Saccharomyces cerevisiae DID2 Vacuolar protein-sorting-associated protein 46

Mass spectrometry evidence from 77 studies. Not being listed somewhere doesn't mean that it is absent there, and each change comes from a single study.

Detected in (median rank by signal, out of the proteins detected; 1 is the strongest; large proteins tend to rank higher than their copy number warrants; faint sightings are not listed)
• cultured cells	rank 1100 of 3300 (65 studies, middle half 980 to 1400)
• meiotic cells	rank 1300 of 2600 (1 study)

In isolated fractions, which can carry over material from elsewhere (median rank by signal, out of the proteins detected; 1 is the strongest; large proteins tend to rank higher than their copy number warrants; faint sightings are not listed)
• cultured cells, vacuoles	rank 520 of 2100 (1 study)
• cultured cells, vacuolar membrane	rank 690 of 2600 (1 study)
• cultured cells, mitochondria	rank 740 of 2800 (3 studies, 310 to 810)
• cultured cells, nucleus	rank 820 of 3300 (1 study)
• cultured cells, 78,000 g pellet	rank 800 of 2800 (1 study)
• cultured cells, chromatin	rank 1000 of 4300 (2 studies, 940 to 1100)
• cultured cells, 12,000 g pellet	rank 1000 of 3600 (1 study)
• cultured cells, 24,000 g pellet	rank 990 of 3400 (1 study)
• cultured cells, crude membranes	rank 1000 of 3500 (1 study)
• cultured cells, 6,000 g pellet	rank 1200 of 4000 (1 study)

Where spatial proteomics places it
• endosome	yeast cells

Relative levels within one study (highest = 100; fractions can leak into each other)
• fractions of cultured cells: crude membranes 100, whole 65, carbonate-washed membranes 14, ER membranes, Rtn1 immunoisolation 14
• fractions of cultured cells: 30 kDa filter retentate 100, 50 kDa filter retentate 83, 100 kDa filter retentate 48

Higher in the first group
• 37 °C for 60 min vs 25 °C, Hsf1-depleted Msn2/4-deleted cells, in Saccharomyces cerevisiae cells: 1.7x (n=3)
• prior heat shock vs no heat shock, 1 h glucose starvation, in haploid Saccharomyces cerevisiae cells grown in SCD medium: 1.9x (n=4)
• 37 °C vs 23 °C in wild type, in mitochondria isolated from Saccharomyces cerevisiae YPH499 cells: 1.6x (n=4)

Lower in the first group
• Zeocin vs untreated, in wild-type cells, in chromatin fraction of alpha-factor G1-arrested Saccharomyces cerevisiae cells: 1.8x (n=3)

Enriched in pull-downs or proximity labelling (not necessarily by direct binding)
• Phb2-FLAG pull-down vs untagged wild-type control, LDS elution, in anti-FLAG pull-downs from lysed mitochondria of Saccharomyces cerevisiae: 17x (n=3)

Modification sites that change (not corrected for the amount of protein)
• S5 phosphorylation (P69771): rapamycin for 1 h vs untreated, in npr1 deletion cells, in Saccharomyces cerevisiae cells grown in synthetic dextrose complete medium: 1.9x lower (n=3)
• S74 phosphorylation (P69771): nitrogen starvation vs exponential growth, wild type, in Saccharomyces cerevisiae wild-type cells grown in synthetic dextrose complete medium: 1.5x lower (n=6)
• S93 phosphorylation (P69771): nitrogen starvation vs exponential growth, wild type, in Saccharomyces cerevisiae wild-type cells grown in synthetic dextrose complete medium: 1.5x lower (n=6)
• S95 phosphorylation (P69771): nitrogen starvation vs exponential growth, wild type, in Saccharomyces cerevisiae wild-type cells grown in synthetic dextrose complete medium: 2x lower (n=6)